**IDH1 Isocitrate dehydrogenase [NADP] cytoplasmic, Bos taurus**

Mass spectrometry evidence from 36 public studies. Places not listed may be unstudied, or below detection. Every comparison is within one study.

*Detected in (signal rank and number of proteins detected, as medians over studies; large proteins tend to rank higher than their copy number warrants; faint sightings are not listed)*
• kidney	#73 of 5200 (1 study)
• submandibular gland	#62 of 3100 (1 study)
• testis	#100 of 4400 (1 study)
• liver	#54 of 720 (1 study)
• rumen wall	#50 of 560 (1 study)
• milk (Bos mutus with Bos taurus)	#46 of 410 (1 study)
• rumen epithelium	#140 of 3000 (1 study)
• cottage cheese (microbial community with Bos taurus)	#70 of 700 (1 study)
• milk somatic cells	#110 of 1500 (1 study)
• milk	#59 of 400 (3 studies, 54 to 80)
• corpus luteum	#140 of 1700 (1 study)
• sour cream (microbial community with Bos taurus)	#74 of 400 (1 study)
• granulosa cells	#240 of 4100 (1 study)
• foodcrust	#61 of 230 (1 study)
• yogurt (microbial community with Bos taurus)	#120 of 580 (1 study)
• cumulus cells	#240 of 2100 (1 study)
• MDBK cells	#290 of 3100 (1 study)
• MDBK cells (Bos taurus with Caprine alphaherpesvirus 1)	#300 of 3100 (1 study)
• arcuate nucleus	#400 of 4300 (1 study)
• Brie cheese (microbial community with Bos taurus)	#250 of 1400 (1 study)
• oocytes	#190 of 700 (2 studies, 96 to 280)
• blastocyst	#400 of 2200 (2 studies, 170 to 630)
• cerebral cortex	#360 of 1200 (1 study)
• embryo	#440 of 1700 (1 study)
• vitreous humor	#390 of 1200 (1 study)
• anterior pituitary	#780 of 3800 (1 study)
• sperm	#560 of 1700 (3 studies, 550 to 790)
• 8-12 cell embryo	#590 of 1600 (1 study)
• myoblasts	#1100 of 4800 (1 study)
• 4-6 cell embryo	#620 of 1600 (1 study)
• endometrial epithelial cells	#700 of 1700 (1 study)
• skeletal muscle	#540 of 940 (1 study)

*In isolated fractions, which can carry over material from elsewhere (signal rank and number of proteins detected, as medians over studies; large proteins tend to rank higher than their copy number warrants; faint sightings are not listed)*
• milk, extracellular vesicles	#34 of 500 (2 studies, 26 to 43)
• infant formula, extracellular vesicles	#51 of 480 (1 study)
• endometrium, decellularized extracellular matrix	#250 of 1900 (1 study)
• fetal bovine serum, small extracellular vesicles	#170 of 800 (1 study)
• uterine fluid, extracellular vesicles	#260 of 1600 (2 studies, 190 to 330)
• ovarian medulla, decellularized extracellular matrix	#320 of 2200 (1 study)
• seminal plasma, extracellular vesicles	#300 of 1800 (1 study)
• ovarian cortex, decellularized extracellular matrix	#350 of 1900 (1 study)
• oviduct, decellularized extracellular matrix	#530 of 2500 (1 study)

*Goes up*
• injury plus cytokines vs untreated — culture medium of knee articular cartilage explants from 1-2-week-old calves — 1.7-fold (n=3)
• estrous cycle day 8-12 vs day 5-7 — corpus luteum of German Fleckvieh dairy cows — 2.2-fold (n=8)
• conventional differentiation medium vs undifferentiated myoblasts in myoblast medium — primary bovine myoblast lines derived from skeletal muscle and expanded in culture — 1.7-fold (n=2)